nfeD1, Membrane protein NfeD1b in Bacillus subtilis [P54465]

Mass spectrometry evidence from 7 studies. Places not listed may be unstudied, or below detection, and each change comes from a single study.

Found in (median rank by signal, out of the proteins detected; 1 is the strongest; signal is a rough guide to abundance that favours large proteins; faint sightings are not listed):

• spores — #440 of 1300 (1 study)
• spores and germinating cells — #890 of 1500 (1 study)
• cultured cells — #1100 of 1800 (3 studies, 920 to 1400)
• pellicle biofilm — #1700 of 2500 (1 study)

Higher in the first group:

• 75 g/L surfactin (10 min) vs untreated, in Bacillus subtilis strain 168 (KM0) cells grown in mineral salt medium: 1.7-fold (n=3)
• 3% ethanol (60 min) vs untreated, in Bacillus subtilis PY79 wild-type cells: 5.7-fold (n=3)
• 3% ethanol (60 min) vs untreated, in stressosome deletion strain, in Bacillus subtilis PY79 cells with clean deletion of rsbRA-rsbS and all other stressosome components: 7.9-fold (n=3)
• 3% ethanol (60 min) vs untreated, in rsbRA/rsbS stop-codon strain, in Bacillus subtilis PY79 cells with stop codons in rsbRA and rsbS and deletion of other stressosome components: 9.7-fold (n=3)
• stressosome component deletion vs wild type, untreated, in Bacillus subtilis PY79 cells with clean deletion of rsbRA-rsbS and all other stressosome components vs Bacillus subtilis PY79 wild-type cells: 1.6-fold (n=3)
• 20 h vs 8 h of biofilm growth, in pellicle biofilm of Bacillus subtilis NCIB 3610: 4.2-fold (n=3)
• 32 h vs 8 h of biofilm growth, in pellicle biofilm of Bacillus subtilis NCIB 3610: 7-fold (n=3)